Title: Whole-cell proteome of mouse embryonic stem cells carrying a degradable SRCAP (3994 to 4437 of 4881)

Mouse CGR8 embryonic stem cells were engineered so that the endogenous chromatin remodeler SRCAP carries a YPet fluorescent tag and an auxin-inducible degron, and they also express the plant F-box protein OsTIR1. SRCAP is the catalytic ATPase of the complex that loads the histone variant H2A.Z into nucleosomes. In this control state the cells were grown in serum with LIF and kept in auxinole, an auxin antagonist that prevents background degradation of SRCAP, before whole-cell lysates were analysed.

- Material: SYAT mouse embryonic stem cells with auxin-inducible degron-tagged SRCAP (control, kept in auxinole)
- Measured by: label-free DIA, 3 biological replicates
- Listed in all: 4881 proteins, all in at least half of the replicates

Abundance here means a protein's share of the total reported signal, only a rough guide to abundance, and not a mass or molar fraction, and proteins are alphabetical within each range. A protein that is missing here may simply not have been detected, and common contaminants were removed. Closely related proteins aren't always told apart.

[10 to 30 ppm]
Aars2 (Alanine--tRNA ligase, mitochondrial); Abcb1b/Abcb1a (ATP-dependent translocase ABCB1); Abcb7 (Iron-sulfur clusters transporter ABCB7, mitochondrial); Add3 (Gamma-adducin); Aldh5a1 (Succinate-semialdehyde dehydrogenase, mitochondrial); Alg13 (UDP-N-acetylglucosamine transferase subunit ALG13); Alms1 (Centrosome-associated protein ALMS1); Aptx (Aprataxin); Arhgef16 (Rho guanine nucleotide exchange factor 16); Arih2 (E3 ubiquitin-protein ligase ARIH2); As3mt (Arsenite methyltransferase); Ate1 (Arginyl-tRNA--protein transferase 1); Atrip (ATR-interacting protein); Bard1 (BRCA1-associated RING domain protein 1); Bcl10 (B-cell lymphoma/leukemia 10); Bcr (Breakpoint cluster region protein); Becn1 (Beclin-1); Bicral (BRD4-interacting chromatin-remodeling complex-associated protein-like); Cacul1 (CDK2-associated and cullin domain-containing protein 1); Cars2 (Probable cysteine--tRNA ligase, mitochondrial); Casp8ap2 (CASP8-associated protein 2); Ccdc117 (Coiled-coil domain-containing protein 117); Ccnb2 (G2/mitotic-specific cyclin-B2); Cdc45 (Cell division control protein 45 homolog); Cdc6 (Cell division control protein 6 homolog); Chchd10 (Coiled-coil-helix-coiled-coil-helix domain-containing 10).
Chka (Choline kinase alpha); Cpt2 (Carnitine O-palmitoyltransferase 2, mitochondrial); Crabp2 (Cellular retinoic acid-binding protein 2); Cry1 (Cryptochrome-1); Cyfip2 (Cytoplasmic FMR1-interacting protein 2); Dctn6 (Dynactin subunit 6); Dnajc17 (DnaJ homolog subfamily C member 17); Dph5 (Diphthine methyl ester synthase); Drosha (Ribonuclease 3); Dtx3l (E3 ubiquitin-protein ligase DTX3L); Ech1 (Delta(3,5)-Delta(2,4)-dienoyl-CoA isomerase, mitochondrial); Eipr1 (EARP and GARP complex-interacting protein 1); Entrep2 (Protein ENTREP2); Epc1 (Enhancer of polycomb homolog 1); Epn1 (Epsin-1); Ergic1 (Endoplasmic reticulum-Golgi intermediate compartment protein 1); Erich1 (Glutamate-rich 1); Etv6 (Transcription factor ETV6); Exoc6b (Exocyst complex component 6B); Fam76b (Protein FAM76B); Fbxo38 (F-box only protein 38); Fbxo5 (F-box only protein 5); Ggnbp2 (Gametogenetin-binding protein 2); Gmeb1 (Glucocorticoid modulatory element-binding protein 1); Golm2 (Protein GOLM2); Grk2 (Beta-adrenergic receptor kinase 1).
Gsdma (Gasdermin-A); Gstm5 (Glutathione S-transferase Mu 5); Gtf2h2 (General transcription factor IIH subunit 2); Gtpbp3 (5-taurinomethyluridine-[tRNA] synthase subunit GTPB3, mitochondrial); Gyg1 (Glycogenin-1); H1-3 (Histone H1.3); Hagh (Hydroxyacylglutathione hydrolase, mitochondrial); Heatr6 (HEAT repeat-containing protein 6); Herc1 (HECT and RLD domain-containing E3 ubiquitin protein ligase family member 1); Hmgxb4 (HMG box domain-containing 4); Hus1 (Checkpoint protein HUS1); Kdm6a (Lysine-specific demethylase 6A); Kpna4 (Importin subunit alpha-3); Lefty2/Lefty1 (Left-right determination factor 2); Lnpep (Leucyl-cystinyl aminopeptidase); Lpcat1 (Lysophosphatidylcholine acyltransferase 1); Lrr1 (Leucine-rich repeat protein 1); Lyplal1 (Lysophospholipase-like protein 1); Magi1 (Membrane-associated guanylate kinase, WW and PDZ domain-containing protein 1); Map2k2 (Dual specificity mitogen-activated protein kinase kinase 2); Mastl (Serine/threonine-protein kinase greatwall); Mccc1 (Methylcrotonoyl-CoA carboxylase subunit alpha, mitochondrial); Med23 (Mediator of RNA polymerase II transcription subunit 23); Med28 (Mediator of RNA polymerase II transcription subunit 28); Med9 (Mediator of RNA polymerase II transcription subunit 9); Minpp1 (Multiple inositol polyphosphate phosphatase 1).
Mmtag2 (Multiple myeloma tumor-associated protein 2 homolog); Mon2 (Protein MON2 homolog); Mrpl44 (Large ribosomal subunit protein mL44); Mtarc2 (Mitochondrial amidoxime reducing component 2); Mtpap (Poly(A) RNA polymerase, mitochondrial); Myo5a (Unconventional myosin-Va); Ncdn (Neurochondrin); Ndrg1 (Protein NDRG1); Ndufaf5 (Arginine-hydroxylase NDUFAF5, mitochondrial); Nedd1 (Protein NEDD1); Nfs1 (Cysteine desulfurase); Nfx1 (Transcriptional repressor NF-X1); Noa1 (Nitric oxide-associated protein 1); Nqo2 (Ribosyldihydronicotinamide dehydrogenase [quinone]); Nsdhl (Sterol-4-alpha-carboxylate 3-dehydrogenase, decarboxylating); Nsl1 (Kinetochore-associated protein NSL1 homolog); Nsmce4a (Non-structural maintenance of chromosomes element 4); Ntpcr (Cancer-related nucleoside-triphosphatase homolog); Nudt4 (Diphosphoinositol polyphosphate phosphohydrolase 2); Pdcl (Phosducin-like protein); Pex1 (Peroxisomal ATPase PEX1); Phf10 (PHD finger protein 10); Pi4k2a (Phosphatidylinositol 4-kinase type 2-alpha); Plekha2 (Pleckstrin homology domain-containing family A member 2); Ptges2 (Prostaglandin E synthase 2); Pxdn (Peroxidasin homolog).
Q3TQI7 (Splicing factor C9orf78 homolog); Q3U6N9 (UPF0488 protein C8orf33 homolog); Rab34 (Ras-related protein Rab-34); Rad51ap1 (RAD51-associated protein 1); Rdh13 (Retinol dehydrogenase 13); Rexo1 (RNA exonuclease 1 homolog); Rhoc (Rho-related GTP-binding protein RhoC); Rhpn2 (Rhophilin-2); Rmi1 (RecQ-mediated genome instability protein 1); Rnf214 (RING finger protein 214); Sdhaf2 (Succinate dehydrogenase assembly factor 2, mitochondrial); Secisbp2 (Selenocysteine insertion sequence-binding protein 2); Setd7 (Histone-lysine N-methyltransferase SETD7); Slmap (Sarcolemmal membrane-associated protein); Snta1 (Alpha-1-syntrophin); Sp2 (Transcription factor Sp2); Stard10 (START domain-containing protein 10); Stim1 (Stromal interaction molecule 1); Svil (Supervillin); Syap1 (Synapse-associated protein 1); Tasor2 (Protein TASOR 2); Tbc1d10b (TBC1 domain family member 10B); Tbl2 (Transducin beta-like protein 2); Tbpl1 (TATA box-binding protein-like 1); Thap11 (THAP domain-containing protein 11); Thoc7 (THO complex subunit 7 homolog).
Tmed8 (Protein TMED8); Tmem30a (Cell cycle control protein 50A); Tnrc6a (Trinucleotide repeat-containing gene 6A protein); Topors (E3 ubiquitin-protein ligase Topors); Tor1aip1 (Torsin-1A-interacting protein 1); Tpst1 (Protein-tyrosine sulfotransferase 1); Triap1 (TP53-regulated inhibitor of apoptosis 1); Tsg101 (Tumor susceptibility gene 101 protein); Tssc4 (U5 small nuclear ribonucleoprotein TSSC4); Ttc9c (Tetratricopeptide repeat protein 9C); Tubgcp3 (Gamma-tubulin complex component 3); Ubr3 (E3 ubiquitin-protein ligase UBR3); Ugp2 (UTP--glucose-1-phosphate uridylyltransferase); Vamp7 (Vesicle-associated membrane protein 7); Vps35l (VPS35 endosomal protein-sorting factor-like); Vrk3 (Serine/threonine-protein kinase VRK3); Vwa8 (von Willebrand factor A domain-containing protein 8); Wdr35 (WD repeat-containing protein 35); Wwc2 (Protein WWC2); Yae1d1 (Yae1 domain-containing 1); Zbtb21 (Zinc finger and BTB domain-containing 21); Zc2hc1a (Zinc finger C2HC domain-containing protein 1A); Zfp185 (Zinc finger protein 185); Zfp512b (Zinc finger protein 512B); Zmym5 (Zinc finger MYM-type protein 5); Zmynd11 (Zinc finger MYND domain-containing protein 11).
Znf330 (Zinc finger protein 330).

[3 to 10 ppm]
3110082I17Rik (RIKEN cDNA 3110082I17 gene); Aar2 (Protein AAR2 homolog); Abcb10 (ATP-binding cassette sub-family B member 10, mitochondrial); Abcd3 (ATP-binding cassette sub-family D member 3); Abhd10 (Palmitoyl-protein thioesterase ABHD10, mitochondrial); Abhd16a (Phosphatidylserine lipase ABHD16A); Abr (Active breakpoint cluster region-related protein); Acadsb (Short/branched chain specific acyl-CoA dehydrogenase, mitochondrial); Aga (N(4)-(beta-N-acetylglucosaminyl)-L-asparaginase); Ak3 (GTP:AMP phosphotransferase AK3, mitochondrial); Akap10 (A-kinase anchor protein 10, mitochondrial); Akap8l (A-kinase anchor protein 8-like); Alas1 (5-aminolevulinate synthase, non-specific, mitochondrial); Ammecr1 (Nuclear protein AMMECR1); Arhgap10 (Rho GTPase-activating protein 10).
Arhgap21 (Rho GTPase-activating protein 21); Arhgap32 (Rho GTPase-activating protein 32); Arhgap5 (Rho GTPase-activating protein 5); Arhgdib (Rho GDP-dissociation inhibitor 2); Arl6ip4 (ADP-ribosylation factor-like protein 6-interacting protein 4); Asxl1 (Polycomb group protein ASXL1); Atf7ip2 (Activating transcription factor 7-interacting protein 2); Atg101 (Autophagy-related protein 101); Aup1 (Lipid droplet-regulating VLDL assembly factor AUP1); Aven (Cell death regulator Aven); Bach1 (Transcription regulator protein BACH1); Bbx (HMG box transcription factor BBX); Bcor (BCL-6 corepressor); Brat1 (Integrator complex assembly factor BRAT1); Brca1 (Breast cancer type 1 susceptibility protein homolog).
Camsap1 (Calmodulin-regulated spectrin-associated protein 1); Casp7 (Caspase-7); Ccn1 (CCN family member 1); Cd9 (CD9 antigen); Cemip2 (Cell surface hyaluronidase); Cenpt (Centromere protein T); Cep170 (Centrosomal protein of 170 kDa); Cep78 (Centrosomal protein of 78 kDa); Cfap298 (Cilia- and flagella-associated protein 298); Chd6 (Chromodomain-helicase-DNA-binding protein 6); Cic (Protein capicua homolog); Clybl (Citramalyl-CoA lyase, mitochondrial); Cnot7 (CCR4-NOT transcription complex subunit 7); Cnp (2',3'-cyclic-nucleotide 3'-phosphodiesterase); Commd1 (COMM domain-containing protein 1).
Commd7 (COMM domain-containing protein 7); Crlf3 (Cytokine receptor-like factor 3); Cst3 (Cystatin-C); Cyp1a1 (Cytochrome P450 1A1); Dcaf15 (DDB1- and CUL4-associated factor 15); Dclk2 (Serine/threonine-protein kinase DCLK2); Ddx19b (RNA helicase); Def6 (Differentially expressed in FDCP 6); Denr (Density-regulated protein); Dffa (DNA fragmentation factor subunit alpha); Dip2b (Disco-interacting protein 2 homolog B); Dlc1 (Rho GTPase-activating protein 7); Dmd (Dystrophin); Dock1 (Dedicator of cytokinesis protein 1); Dock11 (Dedicator of cytokinesis protein 11).
Dock6 (Dedicator of cytokinesis protein 6); Dock7 (Dedicator of cytokinesis protein 7); Dpcd (Protein DPCD); DSCC1 (Sister chromatid cohesion protein DCC1); Dtl (Denticleless protein homolog); Ecd (Protein ecdysoneless homolog); Ecsit (Evolutionarily conserved signaling intermediate in Toll pathway, mitochondrial); Eef1a2 (Elongation factor 1-alpha 2); Epb41 (Protein 4.1); Eps8 (Epidermal growth factor receptor kinase substrate 8); Eras (GTPase ERas); Ercc1 (DNA excision repair protein ERCC-1); Ercc5 (DNA excision repair protein ERCC-5); Ercc6 (DNA excision repair protein ERCC-6); Eri3 (ERI1 exoribonuclease 3).
Etfdh (Electron transfer flavoprotein-ubiquinone oxidoreductase, mitochondrial); Exosc6 (Exosome complex component MTR3); Fam118b (Protein FAM118B); Fgd1 (FYVE, RhoGEF and PH domain-containing protein 1); Firrm (FIGNL1-interacting regulator of recombination and mitosis); Fkbp15 (FK506-binding protein 15); Foxn3 (Forkhead box protein N3); Galk2 (N-acetylgalactosamine kinase); Galnt1 (Polypeptide N-acetylgalactosaminyltransferase 1); Galnt3 (Polypeptide N-acetylgalactosaminyltransferase 3); Gfod2 (Glucose-fructose oxidoreductase domain-containing protein 2); Glcci1 (Glucocorticoid-induced transcript 1 protein); Gmpr2 (GMP reductase 2); Golm1 (Golgi membrane protein 1); Golph3l (Golgi phosphoprotein 3-like).
Gosr1 (Golgi SNAP receptor complex member 1); Gpatch2 (G patch domain-containing protein 2); Gpbp1 (Vasculin); Gpx2 (Glutathione peroxidase 2); Gstz1 (Maleylacetoacetate isomerase); Gtf2ird1 (General transcription factor II-I repeat domain-containing protein 1); Gusb (Beta-glucuronidase); Haus4 (HAUS augmin-like complex subunit 4); Hdgfl3 (Hepatoma-derived growth factor-related protein 3); Hikeshi (Protein Hikeshi); Homer1 (Homer protein homolog 1); Hook3 (Protein Hook homolog 3); Hsd17b14 (L-fucose dehydrogenase); Hsf1 (Heat shock factor protein 1); Hspg2 (Basement membrane-specific heparan sulfate proteoglycan core protein).
Iah1 (Isoamyl acetate-hydrolyzing esterase 1 homolog); Inpp5f (Phosphatidylinositide phosphatase SAC2); Iqgap3 (IQ motif-containing GTPase-activating protein 3); Itpk1 (Inositol-tetrakisphosphate 1-kinase); Jun (Transcription factor Jun); Jund (Transcription factor JunD); Kat5 (Histone acetyltransferase KAT5); Katnb1 (Katanin p80 WD40 repeat-containing subunit B1); Kdm1b (Lysine-specific histone demethylase 1B); Khdrbs3 (KH domain-containing, RNA-binding, signal transduction-associated protein 3); Kif14 (Kinesin-like protein KIF14); Kif21a (Kinesin-like protein KIF21A); Klc3 (Kinesin light chain 3); Klf13 (Krueppel-like factor 13); Klf2 (Krueppel-like factor 2).
Kmt2d (Histone-lysine N-methyltransferase 2D); Leng8 (Leukocyte receptor cluster member 8 homolog); Llgl1 (Lethal(2) giant larvae protein homolog 1); Llgl2 (LLGL scribble cell polarity complex component 2); Lnpk (Endoplasmic reticulum junction formation protein lunapark); Lrch1 (Leucine-rich repeat and calponin homology domain-containing protein 1); Lrif1 (Ligand-dependent nuclear receptor-interacting factor 1); Maff (Transcription factor MafF); Mapre2 (Microtubule-associated protein RP/EB family member 2); Mark3 (MAP/microtubule affinity-regulating kinase 3); Mbip (MAP3K12-binding inhibitory protein 1); Mcat (Malonyl-CoA-acyl carrier protein transacylase, mitochondrial); Mkrn1 (E3 ubiquitin-protein ligase makorin-1); Mnt (Max-binding protein MNT); Mrm1 (rRNA methyltransferase 1, mitochondrial).
Mrpl4 (Large ribosomal subunit protein uL4m); Mrpl42 (Large ribosomal subunit protein mL42); Mrps11 (Small ribosomal subunit protein uS11m); Mrps30 (Large ribosomal subunit protein mL65); Msra (Mitochondrial peptide methionine sulfoxide reductase); Mtif2 (Translation initiation factor IF-2, mitochondrial); Myo10 (Unconventional myosin-X); Naa12 (N(alpha)-acetyltransferase 12, NatA catalytic subunit); Ncoa3 (Nuclear receptor coactivator 3); Ndufaf7 (Protein arginine methyltransferase NDUFAF7, mitochondrial); Ndufs7 (NADH dehydrogenase [ubiquinone] iron-sulfur protein 7, mitochondrial); Nefl (Neurofilament light polypeptide); Nek1 (Serine/threonine-protein kinase Nek1); Nek3 (Serine/threonine-protein kinase Nek3); Nek7 (Serine/threonine-protein kinase Nek7).
Nelfb (Negative elongation factor B); Nfkb1 (Nuclear factor NF-kappa-B p105 subunit); Nit1 (Deaminated glutathione amidase); Npat (Protein NPAT); Nsmce1 (Non-structural maintenance of chromosomes element 1 homolog); Ntmt1 (N-terminal Xaa-Pro-Lys N-methyltransferase 1); Nubpl (Iron-sulfur cluster transfer protein NUBPL); Nudt16l1 (Tudor-interacting repair regulator protein); Ociad1 (OCIA domain-containing protein 1); Ogfr (Opioid growth factor receptor); Pakap (PALM2-AKAP2 fusion protein); Pan2 (PAN2-PAN3 deadenylation complex catalytic subunit Pan2); Pbx2 (Pre-B-cell leukemia transcription factor 2); Pde6d (Retinal rod rhodopsin-sensitive cGMP 3',5'-cyclic phosphodiesterase subunit delta); Pdzd4 (PDZ domain-containing protein 4).
Phf12 (PHD finger protein 12); Phf8 (Histone lysine demethylase PHF8); Phlda3 (Pleckstrin homology-like domain family A member 3); Pias2 (E3 SUMO-protein ligase PIAS2); Pikfyve (1-phosphatidylinositol 3-phosphate 5-kinase); Pinx1 (PIN2/TERF1-interacting telomerase inhibitor 1); Pip4k2b (Phosphatidylinositol 5-phosphate 4-kinase type-2 beta); Pnpla6 (Patatin-like phospholipase domain-containing protein 6); Poc5 (Centrosomal protein POC5); Polr2d (DNA-directed RNA polymerase II subunit RPB4); Polr3a (DNA-directed RNA polymerase subunit); Ppfia1 (Ppfia1 protein); Ppm1d (Protein phosphatase 1D); Ppp1r18 (Phostensin); Prkag1 (5'-AMP-activated protein kinase subunit gamma-1).
Prorp (Mitochondrial ribonuclease P catalytic subunit); Ptk2b (Protein-tyrosine kinase 2-beta); Ptpn12 (Tyrosine-protein phosphatase non-receptor type 12); Pxn (Paxillin); Pycr1 (Pyrroline-5-carboxylate reductase 1, mitochondrial); Pygb (Glycogen phosphorylase, brain form); Q80X32 (UPF0461 protein C5orf24 homolog); Q91Z58 (Uncharacterized protein C6orf132 homolog); Qrsl1 (Glutamyl-tRNA(Gln) amidotransferase subunit A, mitochondrial); Rabepk (Rab9 effector protein with kelch motifs); Rad17 (Cell cycle checkpoint protein RAD17); Rad9a (Cell cycle checkpoint control protein RAD9A); Rasa1 (RAS p21 protein activator 1); Rbsn (Rabenosyn-5); Rest (RE1-silencing transcription factor).
Rhob (Rho-related GTP-binding protein RhoB); Rilpl1 (RILP-like protein 1); Ripk1 (Receptor-interacting serine/threonine-protein kinase 1); Rnf25 (E3 ubiquitin-protein ligase RNF25); Rock1 (Rho-associated protein kinase 1); rp9 (Retinitis pigmentosa 9 protein homolog); Rptor (Regulatory-associated protein of mTOR); Rragc (Ras-related GTP-binding protein C); Rsbn1l (Round spermatid basic protein 1-like); S100a10 (Protein S100-A10); S100a6 (Protein S100-A6); Sccpdh (Saccharopine dehydrogenase-like oxidoreductase); Scfd2 (Sec1 family domain-containing protein 2); Sco1 (Protein SCO1 homolog, mitochondrial); Scrn1 (Secernin-1).
Sdf4 (45 kDa calcium-binding protein); Sec61b (Protein transport protein Sec61 subunit beta); Selenoh (Selenoprotein H); Selenot (Thioredoxin reductase-like selenoprotein T); Senp2 (Sentrin-specific protease 2); Senp6 (Sentrin-specific protease 6); Sipa1l3 (Signal-induced proliferation-associated 1-like protein 3); Siva1 (Apoptosis regulatory protein Siva); Slc12a7 (Solute carrier family 12 member 7); Slc39a10 (Zinc transporter ZIP10); Smad2 (Mothers against decapentaplegic homolog 2); Smg1 (Serine/threonine-protein kinase SMG1); Smg5 (Nonsense-mediated mRNA decay factor SMG5); Snap47 (Synaptosomal-associated protein 47); Snapc4 (snRNA-activating protein complex subunit 4).
Snx9 (Sorting nexin-9); Sorbs1 (Sorbin and SH3 domain-containing protein 1); Spag9 (C-Jun-amino-terminal kinase-interacting protein 4); Spart (Spartin); Spindoc (Spindlin interactor and repressor of chromatin-binding protein); Spryd7 (SPRY domain-containing protein 7); Sptlc2 (Serine palmitoyltransferase 2); Sqstm1 (Sequestosome-1); Stard5 (StAR-related lipid transfer protein 5); Stat1 (Signal transducer and activator of transcription 1); Stk17b (Serine/threonine-protein kinase 17B); Stk35 (Serine/threonine-protein kinase 35); Stx8 (Syntaxin-8); Sun1 (SUN domain-containing protein 1); Supt20h (Transcription factor SPT20 homolog).
Synrg (Synergin gamma); Tab1 (TGF-beta-activated kinase 1 and MAP3K7-binding protein 1); Taco1 (Translational activator of cytochrome c oxidase 1); Tanc1 (Protein TANC1); Taok2 (Serine/threonine-protein kinase TAO2); Tbc1d2 (TBC1 domain family member 2A); Tbl1xr1 (F-box-like/WD repeat-containing protein TBL1XR1); Terf1 (Telomeric repeat-binding factor 1); Tfb1m (Dimethyladenosine transferase 1, mitochondrial); Thumpd2 (U6 snRNA (guanine-N(2))-methyltransferase THUMPD2); Timm17a (Mitochondrial import inner membrane translocase subunit Tim17-A); Tle3 (Transducin-like enhancer protein 3); Tlk1 (Serine/threonine-protein kinase tousled-like 1); Tmed2 (Transmembrane emp24 domain-containing protein 2); Tmem165 (Putative divalent cation/proton antiporter TMEM165).
Tnrc6b (Trinucleotide repeat-containing gene 6B protein); Tor2a (Torsin-2A); Traf4 (TNF receptor-associated factor 4); Trappc6b (Trafficking protein particle complex subunit 6B); Trio (Triple functional domain protein); Trmt11 (tRNA (guanine(10)-N(2))-methyltransferase TRMT11); Tsc1 (Hamartin); Ube2e3 (Ubiquitin-conjugating enzyme E2 E3); Ulk1 (Serine/threonine-protein kinase ULK1); Usp33 (Ubiquitin carboxyl-terminal hydrolase 33); Usp34 (Ubiquitin carboxyl-terminal hydrolase 34); Usp37 (Ubiquitin carboxyl-terminal hydrolase 37); Vipas39 (Spermatogenesis-defective protein 39 homolog); Vps11 (Vacuolar protein sorting-associated protein 11 homolog); Vps13c (Intermembrane lipid transfer protein VPS13C).
Vps33a (Vacuolar protein sorting-associated protein 33A); Vps37a (Vacuolar protein sorting-associated protein 37A); Vrtn (Vertnin); Vsig10 (V-set and immunoglobulin domain-containing protein 10); Wac (WW domain-containing adapter protein with coiled-coil); Wasf1 (Actin-binding protein WASF1); Wrap53 (Telomerase Cajal body protein 1); Xpc (DNA repair protein complementing XP-C cells homolog); Zfp444 (Zinc finger protein 444); Zfp808 (Zinc finger protein 808); Zfp936 (Zinc finger protein 936); Zfp958 (Zinc finger protein 958); Zfp978 (Zinc finger protein 978); Zmym1 (Zinc finger, MYM domain-containing 1); Znf592 (Zinc finger protein 592).
Znf668 (Zinc finger protein 668); Zscan21 (Zinc finger and SCAN domain-containing protein 21).